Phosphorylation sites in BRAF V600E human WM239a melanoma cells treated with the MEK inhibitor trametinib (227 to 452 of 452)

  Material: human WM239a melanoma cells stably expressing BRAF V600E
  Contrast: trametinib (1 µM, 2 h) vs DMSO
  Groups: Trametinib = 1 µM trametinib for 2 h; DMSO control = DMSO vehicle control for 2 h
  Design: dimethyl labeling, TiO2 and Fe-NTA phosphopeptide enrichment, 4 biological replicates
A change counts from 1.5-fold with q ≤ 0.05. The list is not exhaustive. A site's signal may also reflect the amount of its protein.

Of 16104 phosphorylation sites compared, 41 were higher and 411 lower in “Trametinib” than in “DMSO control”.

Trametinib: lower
GIGYF2 S30 (GRB10-interacting GYF protein 2) [Q6Y7W6]: 4.8-fold, 4/4 agree, q=0.02; ZFYVE16 S946 (Zinc finger FYVE domain-containing protein 16) [Q7Z3T8]: 4.8-fold, 4/4 agree, q=0.02; KNL1 S1076 (Outer kinetochore KNL1 complex subunit KNL1) [Q8NG31]: 4.7-fold, 4/4 agree, q=0.04; TRIO S2459 (Triple functional domain protein) [O75962]: 4.7-fold, 4/4 agree, q=0.02; ARFGAP2 S334 (ADP-ribosylation factor GTPase-activating protein 2) [Q8N6H7]: 4.7-fold, 4/4 agree, q=0.05; SASH1 S267 (SAM and SH3 domain-containing protein 1) [O94885]: 4.6-fold, 3/3 agree, q=0.04; EIF4B S16 (Eukaryotic translation initiation factor 4B) [P23588]: 4.6-fold, 4/4 agree, q=0.03; PI4KA S257 (Phosphatidylinositol 4-kinase alpha) [P42356]: 4.6-fold, 3/3 agree, q=0.04; MAP7D1 S452 (MAP7 domain-containing protein 1) [Q3KQU3]: 4.6-fold, 4/4 agree, q=0.02; Q6ZSR9 S285 (Uncharacterized protein FLJ45252): 4.6-fold, 4/4 agree, q=0.02; DYNC1LI1 T512 (Cytoplasmic dynein 1 light intermediate chain 1) [Q9Y6G9]: 4.5-fold, 3/3 agree, q=0.04.
FAM193A S642 (Protein FAM193A) [P78312]: 4.5-fold, 4/4 agree, q=0.04; SLC20A2 S268 (Sodium-dependent phosphate transporter 2) [Q08357]: 4.5-fold, 4/4 agree, q=0.02; PTPDC1 S438 (Protein tyrosine phosphatase domain-containing protein 1) [A2A3K4]: 4.5-fold, 4/4 agree, q=0.03; RAI14 T297 (Ankycorbin) [Q9P0K7]: 4.4-fold, 4/4 agree, q=0.02; PHF14 S835 (PHD finger protein 14) [O94880]: 4.4-fold, 4/4 agree, q=0.04; MIDEAS S661 (Mitotic deacetylase-associated SANT domain protein) [Q6PJG2]: 4.4-fold, 4/4 agree, q=0.02; MYC S86 (Myc proto-oncogene protein) [P01106]: 4.3-fold, 4/4 agree, q=0.02; LIMCH1 S303 (LIM and calponin homology domains-containing protein 1) [Q9UPQ0]: 4.3-fold, 4/4 agree, q=0.02; SNTB2 S222 (Beta-2-syntrophin) [Q13425]: 4.3-fold, 4/4 agree, q=0.02; LIMD1 S424 (LIM domain-containing protein 1) [Q9UGP4]: 4.2-fold, 4/4 agree, q=0.02; DTL S557 (Denticleless protein homolog) [Q9NZJ0]: 4.2-fold, 3/3 agree, q=0.05.
ADAR T601 (Double-stranded RNA-specific adenosine deaminase) [P55265]: 4.2-fold, 4/4 agree, q=0.02; RPS6KC1 S560 (Ribosomal protein S6 kinase delta-1) [Q96S38]: 4.2-fold, 4/4 agree, q=0.02; TNRC6B S385 (Trinucleotide repeat-containing gene 6B protein) [Q9UPQ9]: 4.2-fold, 3/3 agree, q=0.05; SLC30A6 S382 (Zinc transporter 6) [Q6NXT4]: 4.2-fold, 4/4 agree, q=0.02; TDRD3 S256 (Tudor domain-containing protein 3) [Q9H7E2]: 4.2-fold, 4/4 agree, q=0.02; NCBP1 T21 (Nuclear cap-binding protein subunit 1) [Q09161]: 4.1-fold, 4/4 agree, q=0.04; ANK3 S4298 (Ankyrin-3) [Q12955]: 4.1-fold, 4/4 agree, q=0.02; PIP4K2B S326 (Phosphatidylinositol 5-phosphate 4-kinase type-2 beta) [P78356]: 4-fold, 3/3 agree, q=0.04; BICD2 S329 (Protein bicaudal D homolog 2) [Q8TD16]: 4-fold, 4/4 agree, q=0.03; REPS1 S709 (RalBP1-associated Eps domain-containing protein 1) [Q96D71]: 4-fold, 4/4 agree, q=0.03; ZMYND8 S425 (MYND-type zinc finger-containing chromatin reader ZMYND8) [Q9ULU4]: 3.9-fold, 4/4 agree, q=0.02.
SZT2 T2434 (KICSTOR complex protein SZT2) [Q5T011]: 3.9-fold, 4/4 agree, q=0.02; LBH S63 (Protein LBH) [Q53QV2]: 3.9-fold, 4/4 agree, q=0.03; ACIN1 S710 (Apoptotic chromatin condensation inducer in the nucleus) [Q9UKV3]: 3.9-fold, 4/4 agree, q=0.03; ZBTB11 S511 (Zinc finger and BTB domain-containing protein 11) [O95625]: 3.9-fold, 3/3 agree, q=0.05; EGR1 S26 (Early growth response protein 1) [P18146]: 3.9-fold, 4/4 agree, q=0.02; SACS S1779 (Sacsin) [Q9NZJ4]: 3.9-fold, 4/4 agree, q=0.02; LARP1 T303 (La-related protein 1) [Q6PKG0]: 3.9-fold, 4/4 agree, q=0.02; SAMD4B S592 (Protein Smaug homolog 2) [Q5PRF9]: 3.8-fold, 4/4 agree, q=0.02; ZC3H11A S290 (Zinc finger CCCH domain-containing protein 11A) [O75152]: 3.8-fold, 4/4 agree, q=0.03; SRGAP2 S993 (SLIT-ROBO Rho GTPase-activating protein 2) [O75044]: 3.8-fold, 4/4 agree, q=0.05; MINDY1 S103 (Ubiquitin carboxyl-terminal hydrolase MINDY-1) [Q8N5J2]: 3.8-fold, 4/4 agree, q=0.03.
ERBB2 S998 (Receptor tyrosine-protein kinase erbB-2) [P04626]: 3.7-fold, 4/4 agree, q=0.04; GPRIN1 T877 (G protein-regulated inducer of neurite outgrowth 1) [Q7Z2K8]: 3.7-fold, 4/4 agree, q=0.03; PPP1R12C S407 (Protein phosphatase 1 regulatory subunit 12C) [Q9BZL4]: 3.7-fold, 4/4 agree, q=0.03; CLASP1 S795 (CLIP-associating protein 1) [Q7Z460]: 3.7-fold, 4/4 agree, q=0.03; SPRED2 S206 (Sprouty-related, EVH1 domain-containing protein 2) [Q7Z698]: 3.7-fold, 4/4 agree, q=0.02; TULP4 S1343 (Tubby-related protein 4) [Q9NRJ4]: 3.7-fold, 4/4 agree, q=0.04; NEMF S831 (Ribosome quality control complex subunit NEMF) [O60524]: 3.7-fold, 4/4 agree, q=0.03; PTPN3 S357 (Tyrosine-protein phosphatase non-receptor type 3) [P26045]: 3.7-fold, 4/4 agree, q=0.05; CAST S364 (Calpastatin) [P20810]: 3.6-fold, 4/4 agree, q=0.03; MCL1 T163 (Induced myeloid leukemia cell differentiation protein Mcl-1) [Q07820]: 3.6-fold, 4/4 agree, q=0.05; SLC9A1 S703 (Sodium/hydrogen exchanger 1) [P19634]: 3.6-fold, 4/4 agree, q=0.02.
MAPK3 T202 (Mitogen-activated protein kinase 3) [P27361]: 3.6-fold, 4/4 agree, q=0.02; CTNND1 S320 (Catenin delta-1) [O60716]: 3.6-fold, 4/4 agree, q=0.03; NRBP2 S209 (Nuclear receptor-binding protein 2) [Q9NSY0]: 3.5-fold, 4/4 agree, q=0.03; CAMSAP1 S1080 (Calmodulin-regulated spectrin-associated protein 1) [Q5T5Y3]: 3.5-fold, 4/4 agree, q=0.02; CIC S1082 (Protein capicua homolog) [Q96RK0]: 3.5-fold, 4/4 agree, q=0.03; ARHGAP5 S968 (Rho GTPase-activating protein 5) [Q13017]: 3.5-fold, 4/4 agree, q=0.02; FHOD1 S523 (FH1/FH2 domain-containing protein 1) [Q9Y613]: 3.5-fold, 4/4 agree, q=0.03; ERF S489 (ETS domain-containing transcription factor ERF) [P50548]: 3.5-fold, 4/4 agree, q=0.03; SIPA1L2 S1461 (Signal-induced proliferation-associated 1-like protein 2) [Q9P2F8]: 3.5-fold, 4/4 agree, q=0.02; ETV5 S248 (ETS translocation variant 5) [P41161]: 3.5-fold, 4/4 agree, q=0.03; CRTC3 S413 (CREB-regulated transcription coactivator 3) [Q6UUV7]: 3.5-fold, 3/3 agree, q=0.05.
PACS2 S366 (Phosphofurin acidic cluster sorting protein 2) [Q86VP3]: 3.5-fold, 4/4 agree, q=0.03; MYC S308 (Myc proto-oncogene protein) [P01106]: 3.5-fold, 4/4 agree, q=0.03; MAVS S165 (Mitochondrial antiviral-signaling protein) [Q7Z434]: 3.5-fold, 4/4 agree, q=0.02; MAST4 S1779 (Microtubule-associated serine/threonine-protein kinase 4) [O15021]: 3.5-fold, 4/4 agree, q=0.04; ZYX S344 (Zyxin) [Q15942]: 3.4-fold, 4/4 agree, q=0.04; CTTNBP2NL S560 (CTTNBP2 N-terminal-like protein) [Q9P2B4]: 3.4-fold, 4/4 agree, q=0.02; HYCC2 S508 (Hyccin 2) [Q8IXS8]: 3.4-fold, 4/4 agree, q=0.03; BCL9 S104 (B-cell CLL/lymphoma 9 protein) [O00512]: 3.4-fold, 4/4 agree, q=0.02; SOWAHC S513 (Ankyrin repeat domain-containing protein SOWAHC) [Q53LP3]: 3.4-fold, 4/4 agree, q=0.03; SH3D19 S275 (SH3 domain-containing protein 19) [Q5HYK7]: 3.4-fold, 4/4 agree, q=0.04; MTCL1 S622 (Microtubule cross-linking factor 1) [Q9Y4B5]: 3.3-fold, 4/4 agree, q=0.05.
CTIF S299 (CBP80/20-dependent translation initiation factor) [O43310]: 3.3-fold, 4/4 agree, q=0.02; NUP153 S516 (Nuclear pore complex protein Nup153) [P49790]: 3.3-fold, 4/4 agree, q=0.02; EDC4 S780 (Enhancer of mRNA-decapping protein 4) [Q6P2E9]: 3.3-fold, 4/4 agree, q=0.03; MAP2 S821 (Microtubule-associated protein 2) [P11137]: 3.3-fold, 4/4 agree, q=0.03; FGD1 S715 (FYVE, RhoGEF and PH domain-containing protein 1) [P98174]: 3.3-fold, 4/4 agree, q=0.03; GAB1 S266 (GRB2-associated-binding protein 1) [Q13480]: 3.3-fold, 4/4 agree, q=0.04; SUPT6H T1539 (Transcription elongation factor SPT6) [Q7KZ85]: 3.3-fold, 4/4 agree, q=0.03; SPEN S1278 (Msx2-interacting protein) [Q96T58]: 3.3-fold, 4/4 agree, q=0.04; COG3 S663 (Conserved oligomeric Golgi complex subunit 3) [Q96JB2]: 3.3-fold, 4/4 agree, q=0.03; MRTFA S385 (Myocardin-related transcription factor A) [Q969V6]: 3.3-fold, 4/4 agree, q=0.03; NCKAP5L S440 (Nck-associated protein 5-like) [Q9HCH0]: 3.3-fold, 4/4 agree, q=0.02.
SRGAP2 S994 (SLIT-ROBO Rho GTPase-activating protein 2) [O75044]: 3.3-fold, 4/4 agree, q=0.03; KAT6A S941 (Histone acetyltransferase KAT6A) [Q92794]: 3.3-fold, 4/4 agree, q=0.04; LARP1 T376 (La-related protein 1) [Q6PKG0]: 3.3-fold, 4/4 agree, q=0.03; ARAF T181 (Serine/threonine-protein kinase A-Raf) [P10398]: 3.2-fold, 4/4 agree, q=0.03; ZFP36L2 S282 (mRNA decay activator protein ZFP36L2) [P47974]: 3.2-fold, 4/4 agree, q=0.04; SOS1 S1178 (Son of sevenless homolog 1) [Q07889]: 3.2-fold, 4/4 agree, q=0.03; CDC42EP3 S100 (Cdc42 effector protein 3) [Q9UKI2]: 3.2-fold, 4/4 agree, q=0.03; FKBP15 T1203 (FK506-binding protein 15) [Q5T1M5]: 3.2-fold, 4/4 agree, q=0.03; VIM S47 (Vimentin) [P08670]: 3.2-fold, 4/4 agree, q=0.03; PIKFYVE S23 (1-phosphatidylinositol 3-phosphate 5-kinase) [Q9Y2I7]: 3.2-fold, 4/4 agree, q=0.03; DISC1 S97 (Disrupted in schizophrenia 1 protein) [Q9NRI5]: 3.2-fold, 4/4 agree, q=0.05.
RELL1 S247 (RELT-like protein 1) [Q8IUW5]: 3.2-fold, 4/4 agree, q=0.03; GAPVD1 S746 (GTPase-activating protein and VPS9 domain-containing protein 1) [Q14C86]: 3.2-fold, 4/4 agree, q=0.03; GBF1 S1774 (Golgi-specific brefeldin A-resistance guanine nucleotide exchange factor 1) [Q92538]: 3.2-fold, 4/4 agree, q=0.03; PRKCD S304 (Protein kinase C delta type) [Q05655]: 3.2-fold, 4/4 agree, q=0.03; ARHGEF5 S450 (Rho guanine nucleotide exchange factor 5) [Q12774]: 3.2-fold, 4/4 agree, q=0.03; DCTN4 S196 (Dynactin subunit 4) [Q9UJW0]: 3.2-fold, 4/4 agree, q=0.02; NAA35 S6 (N-alpha-acetyltransferase 35, NatC auxiliary subunit) [Q5VZE5]: 3.1-fold, 4/4 agree, q=0.04; PLEKHA3 S289 (Pleckstrin homology domain-containing family A member 3) [Q9HB20]: 3.1-fold, 4/4 agree, q=0.03; PHF3 S682 (PHD finger protein 3) [Q92576]: 3.1-fold, 4/4 agree, q=0.03; TANC1 S465 (Protein TANC1) [Q9C0D5]: 3.1-fold, 4/4 agree, q=0.03; FHOD1 S498 (FH1/FH2 domain-containing protein 1) [Q9Y613]: 3-fold, 4/4 agree, q=0.03.
TACC1 S316 (Transforming acidic coiled-coil-containing protein 1) [O75410]: 3-fold, 4/4 agree, q=0.05; SEC16A S1964 (Protein transport protein Sec16A) [O15027]: 3-fold, 4/4 agree, q=0.03; EPN1 S435 (Epsin-1) [Q9Y6I3]: 3-fold, 4/4 agree, q=0.03; HUWE1 S3919 (E3 ubiquitin-protein ligase HUWE1) [Q7Z6Z7]: 3-fold, 4/4 agree, q=0.03; VIM Y53 (Vimentin) [P08670]: 3-fold, 4/4 agree, q=0.03; STAU2 S440 (Double-stranded RNA-binding protein Staufen homolog 2) [Q9NUL3]: 3-fold, 4/4 agree, q=0.04; MACF1 S3298 (Microtubule-actin cross-linking factor 1, isoforms 1/2/3/4/5) [Q9UPN3]: 3-fold, 4/4 agree, q=0.05; ADD1 S12 (Alpha-adducin) [P35611]: 3-fold, 4/4 agree, q=0.03; NCOR2 S67 (Nuclear receptor corepressor 2) [Q9Y618]: 2.9-fold, 4/4 agree, q=0.03; MRTFB S921 (Myocardin-related transcription factor B) [Q9ULH7]: 2.9-fold, 4/4 agree, q=0.03; TAGLN2 S163 (Transgelin-2) [P37802]: 2.9-fold, 4/4 agree, q=0.05.
RPS6KC1 S583 (Ribosomal protein S6 kinase delta-1) [Q96S38]: 2.9-fold, 4/4 agree, q=0.04; EIF4ENIF1 S374 (Eukaryotic translation initiation factor 4E transporter) [Q9NRA8]: 2.9-fold, 4/4 agree, q=0.03; SH3BP4 S42 (SH3 domain-binding protein 4) [Q9P0V3]: 2.9-fold, 4/4 agree, q=0.04; OSBPL6 S190 (Oxysterol-binding protein-related protein 6) [Q9BZF3]: 2.9-fold, 4/4 agree, q=0.03; POLR1F S316 (DNA-directed RNA polymerase I subunit RPA43) [Q3B726]: 2.9-fold, 4/4 agree, q=0.03; RHBDF2 S323 (Inactive rhomboid protein 2) [Q6PJF5]: 2.9-fold, 4/4 agree, q=0.05; EIF4G1 S1231 (Eukaryotic translation initiation factor 4 gamma 1) [Q04637]: 2.9-fold, 4/4 agree, q=0.03; CARMIL1 S1094 (F-actin-uncapping protein LRRC16A) [Q5VZK9]: 2.8-fold, 4/4 agree, q=0.03; DOCK5 S1789 (Dedicator of cytokinesis protein 5) [Q9H7D0]: 2.8-fold, 4/4 agree, q=0.04; TNKS1BP1 S498 (182 kDa tankyrase-1-binding protein) [Q9C0C2]: 2.8-fold, 4/4 agree, q=0.03; MINDY4 S392 (Probable ubiquitin carboxyl-terminal hydrolase MINDY-4) [Q4G0A6]: 2.8-fold, 4/4 agree, q=0.03.
DMXL1 S924 (DmX-like protein 1) [Q9Y485]: 2.8-fold, 4/4 agree, q=0.03; IP6K1 S151 (Inositol hexakisphosphate kinase 1) [Q92551]: 2.8-fold, 4/4 agree, q=0.05; ARFGAP3 S451 (ADP-ribosylation factor GTPase-activating protein 3) [Q9NP61]: 2.8-fold, 4/4 agree, q=0.03; TLN1 S2338 (Talin-1) [Q9Y490]: 2.8-fold, 4/4 agree, q=0.04; LIMD1 S277 (LIM domain-containing protein 1) [Q9UGP4]: 2.8-fold, 4/4 agree, q=0.04; TACC2 S2321 (Transforming acidic coiled-coil-containing protein 2) [O95359]: 2.8-fold, 4/4 agree, q=0.04; RASSF7 S232 (Ras association domain-containing protein 7) [Q02833]: 2.7-fold, 4/4 agree, q=0.03; SPHK2 S484 (Sphingosine kinase 2) [Q9NRA0]: 2.7-fold, 4/4 agree, q=0.03; RTN4 S121 (Reticulon-4) [Q9NQC3]: 2.7-fold, 4/4 agree, q=0.03; DLC1 S566 (Rho GTPase-activating protein 7) [Q96QB1]: 2.7-fold, 4/4 agree, q=0.03; ARAF S186 (Serine/threonine-protein kinase A-Raf) [P10398]: 2.7-fold, 4/4 agree, q=0.05.
CTTNBP2NL S557 (CTTNBP2 N-terminal-like protein) [Q9P2B4]: 2.7-fold, 4/4 agree, q=0.03; PXN S230 (Paxillin) [P49023]: 2.7-fold, 4/4 agree, q=0.03; WDHD1 S374 (WD repeat and HMG-box DNA-binding protein 1) [O75717]: 2.7-fold, 4/4 agree, q=0.04; SHROOM1 T103 (Protein Shroom1) [Q2M3G4]: 2.7-fold, 4/4 agree, q=0.05; ATXN1L S615 (Ataxin-1-like) [P0C7T5]: 2.7-fold, 4/4 agree, q=0.04; GIGYF2 S593 (GRB10-interacting GYF protein 2) [Q6Y7W6]: 2.7-fold, 4/4 agree, q=0.04; USP15 T226 (Ubiquitin carboxyl-terminal hydrolase 15) [Q9Y4E8]: 2.6-fold, 4/4 agree, q=0.03; UBXN1 S270 (UBX domain-containing protein 1) [Q04323]: 2.6-fold, 4/4 agree, q=0.04; MRTFB S211 (Myocardin-related transcription factor B) [Q9ULH7]: 2.6-fold, 4/4 agree, q=0.03; PHLDB1 S157 (Pleckstrin homology-like domain family B member 1) [Q86UU1]: 2.6-fold, 4/4 agree, q=0.03; TP53BP1 S366 (TP53-binding protein 1) [Q12888]: 2.6-fold, 4/4 agree, q=0.03.
FOSL1 S265 (Fos-related antigen 1) [P15407]: 2.6-fold, 4/4 agree, q=0.03; CARMIL1 T1128 (F-actin-uncapping protein LRRC16A) [Q5VZK9]: 2.6-fold, 4/4 agree, q=0.03; TOM1 S462 (Target of Myb1 membrane trafficking protein) [O60784]: 2.5-fold, 4/4 agree, q=0.04; ARHGEF40 S1474 (Rho guanine nucleotide exchange factor 40) [Q8TER5]: 2.5-fold, 4/4 agree, q=0.03; SOCS6 S311 (Suppressor of cytokine signaling 6) [O14544]: 2.5-fold, 4/4 agree, q=0.04; PPP1R18 S490 (Phostensin) [Q6NYC8]: 2.5-fold, 4/4 agree, q=0.04; ADAM17 T735 (Disintegrin and metalloproteinase domain-containing protein 17) [P78536]: 2.5-fold, 4/4 agree, q=0.03; ZZEF1 S1518 (Zinc finger ZZ-type and EF-hand domain-containing protein 1) [O43149]: 2.5-fold, 4/4 agree, q=0.04; IRS2 S679 (Insulin receptor substrate 2) [Q9Y4H2]: 2.5-fold, 4/4 agree, q=0.04; IGF2R S2479 (Cation-independent mannose-6-phosphate receptor) [P11717]: 2.5-fold, 4/4 agree, q=0.04; ELK1 S324 (ETS domain-containing protein Elk-1) [P19419]: 2.5-fold, 4/4 agree, q=0.05.
PSME4 S1746 (Proteasome activator complex subunit 4) [Q14997]: 2.5-fold, 4/4 agree, q=0.04; WDCP S690 (WD repeat and coiled-coil-containing protein) [Q9H6R7]: 2.5-fold, 4/4 agree, q=0.04; TP53BP2 S556 (Apoptosis-stimulating of p53 protein 2) [Q13625]: 2.5-fold, 4/4 agree, q=0.04; ERF S131 (ETS domain-containing transcription factor ERF) [P50548]: 2.5-fold, 4/4 agree, q=0.04; SMG6 S484 (Telomerase-binding protein EST1A) [Q86US8]: 2.5-fold, 4/4 agree, q=0.04; SP2 S78 (Transcription factor Sp2) [Q02086]: 2.5-fold, 4/4 agree, q=0.04; SPAG5 S135 (Sperm-associated antigen 5) [Q96R06]: 2.5-fold, 4/4 agree, q=0.03; UBAP2 S432 (Ubiquitin-associated protein 2) [Q5T6F2]: 2.4-fold, 4/4 agree, q=0.04; SPICE1 S764 (Spindle and centriole-associated protein 1) [Q8N0Z3]: 2.4-fold, 4/4 agree, q=0.03; BBX S479 (HMG box transcription factor BBX) [Q8WY36]: 2.4-fold, 4/4 agree, q=0.04; ANKLE2 S268 (Ankyrin repeat and LEM domain-containing protein 2) [Q86XL3]: 2.4-fold, 4/4 agree, q=0.04.
FTSJ1 S271 (tRNA (cytidine(32)/guanosine(34)-2'-O)-methyltransferase) [Q9UET6]: 2.4-fold, 4/4 agree, q=0.04; ASAP1 T1048 (Arf-GAP with SH3 domain, ANK repeat and PH domain-containing protein 1) [Q9ULH1]: 2.4-fold, 4/4 agree, q=0.04; REPS1 S482 (RalBP1-associated Eps domain-containing protein 1) [Q96D71]: 2.4-fold, 4/4 agree, q=0.04; ZNF318 S527 (Zinc finger protein 318) [Q5VUA4]: 2.4-fold, 4/4 agree, q=0.04; MTMR14 S624 (Phosphatidylinositol-3,5-bisphosphate 3-phosphatase MTMR14) [Q8NCE2]: 2.4-fold, 4/4 agree, q=0.04; CLEC16A S980 (Protein CLEC16A) [Q2KHT3]: 2.4-fold, 4/4 agree, q=0.04; TOMM22 S15 (Mitochondrial import receptor subunit TOM22 homolog) [Q9NS69]: 2.4-fold, 4/4 agree, q=0.04; MATR3 S188 (Matrin-3) [P43243]: 2.3-fold, 4/4 agree, q=0.04; PPP6R1 S759 (Serine/threonine-protein phosphatase 6 regulatory subunit 1) [Q9UPN7]: 2.3-fold, 4/4 agree, q=0.03; BUB1 S596 (Mitotic checkpoint serine/threonine-protein kinase BUB1) [O43683]: 2.3-fold, 4/4 agree, q=0.05; NFIL3 S301 (Nuclear factor interleukin-3-regulated protein) [Q16649]: 2.3-fold, 4/4 agree, q=0.04.
ASAP1 S843 (Arf-GAP with SH3 domain, ANK repeat and PH domain-containing protein 1) [Q9ULH1]: 2.3-fold, 4/4 agree, q=0.05; HPS4 S272 (BLOC-3 complex member HPS4) [Q9NQG7]: 2.3-fold, 4/4 agree, q=0.05; MKNK2 S452 (MAP kinase-interacting serine/threonine-protein kinase 2) [Q9HBH9]: 2.3-fold, 4/4 agree, q=0.04; CDK13 S437 (Cyclin-dependent kinase 13) [Q14004]: 2.3-fold, 4/4 agree, q=0.05; CRTC2 S456 (CREB-regulated transcription coactivator 2) [Q53ET0]: 2.3-fold, 4/4 agree, q=0.04; NUP50 S221 (Nuclear pore complex protein Nup50) [Q9UKX7]: 2.3-fold, 4/4 agree, q=0.04; CRYBG3 S636 (Very large A-kinase anchor protein) [Q68DQ2]: 2.3-fold, 4/4 agree, q=0.04; PLEKHG4 S142 (Puratrophin-1) [Q58EX7]: 2.3-fold, 4/4 agree, q=0.04; TBC1D16 S383 (TBC1 domain family member 16) [Q8TBP0]: 2.3-fold, 4/4 agree, q=0.04; CDK5RAP2 S1074 (CDK5 regulatory subunit-associated protein 2) [Q96SN8]: 2.3-fold, 4/4 agree, q=0.04; TJP1 S1617 (Tight junction protein 1) [Q07157]: 2.3-fold, 4/4 agree, q=0.04.
KMT2D S2274 (Histone-lysine N-methyltransferase 2D) [O14686]: 2.2-fold, 4/4 agree, q=0.04; TMEM51 T234 (Transmembrane protein 51) [Q9NW97]: 2.2-fold, 4/4 agree, q=0.04; OGA T709 (Protein O-GlcNAcase) [O60502]: 2.2-fold, 4/4 agree, q=0.04; CNOT4 S432 (CCR4-NOT transcription complex subunit 4) [O95628]: 2.2-fold, 4/4 agree, q=0.04; MYC S296 (Myc proto-oncogene protein) [P01106]: 2.2-fold, 4/4 agree, q=0.04; PRRC2A S1219 (Protein PRRC2A) [P48634]: 2.2-fold, 4/4 agree, q=0.04; PPP1R9B S205 (Neurabin-2) [Q96SB3]: 2.2-fold, 4/4 agree, q=0.04; PPP1R18 S432 (Phostensin) [Q6NYC8]: 2.2-fold, 4/4 agree, q=0.04; WDCP S468 (WD repeat and coiled-coil-containing protein) [Q9H6R7]: 2.2-fold, 4/4 agree, q=0.05; NES S842 (Nestin) [P48681]: 2.2-fold, 4/4 agree, q=0.04; FASN T2204 (Fatty acid synthase) [P49327]: 2.2-fold, 4/4 agree, q=0.04.
WASHC2A S1114 (WASH complex subunit 2A) [Q641Q2]: 2.2-fold, 4/4 agree, q=0.05; AHNAK S5386 (Neuroblast differentiation-associated protein AHNAK) [Q09666]: 2.2-fold, 4/4 agree, q=0.05; ZDHHC5 S409 (Palmitoyltransferase ZDHHC5) [Q9C0B5]: 2.1-fold, 4/4 agree, q=0.05; GPATCH8 S1107 (G patch domain-containing protein 8) [Q9UKJ3]: 2.1-fold, 4/4 agree, q=0.04; ERF S327 (ETS domain-containing transcription factor ERF) [P50548]: 2.1-fold, 4/4 agree, q=0.05; NUP214 T437 (Nuclear pore complex protein Nup214) [P35658]: 2.1-fold, 4/4 agree, q=0.04; GBF1 S1781 (Golgi-specific brefeldin A-resistance guanine nucleotide exchange factor 1) [Q92538]: 2.1-fold, 4/4 agree, q=0.04; RHBDF1 T183 (Inactive rhomboid protein 1) [Q96CC6]: 2.1-fold, 4/4 agree, q=0.05; BICD2 S615 (Protein bicaudal D homolog 2) [Q8TD16]: 2.1-fold, 4/4 agree, q=0.04; PIP4P1 S162 (Type 1 phosphatidylinositol 4,5-bisphosphate 4-phosphatase) [Q86T03]: 2.1-fold, 4/4 agree, q=0.05; RANBP2 S2805 (E3 SUMO-protein ligase RanBP2) [P49792]: 2.1-fold, 4/4 agree, q=0.05.
BICD2 S608 (Protein bicaudal D homolog 2) [Q8TD16]: 2-fold, 4/4 agree, q=0.05; MAP2 S725 (Microtubule-associated protein 2) [P11137]: 2-fold, 4/4 agree, q=0.05; ACBD3 S43 (Golgi resident protein GCP60) [Q9H3P7]: 2-fold, 4/4 agree, q=0.05; SQSTM1 S249 (Sequestosome-1) [Q13501]: 2-fold, 4/4 agree, q=0.05; ARHGEF17 S764 (Rho guanine nucleotide exchange factor 17) [Q96PE2]: 2-fold, 4/4 agree, q=0.05; TNS2 S1003 (Tensin-2) [Q63HR2]: 2-fold, 4/4 agree, q=0.05.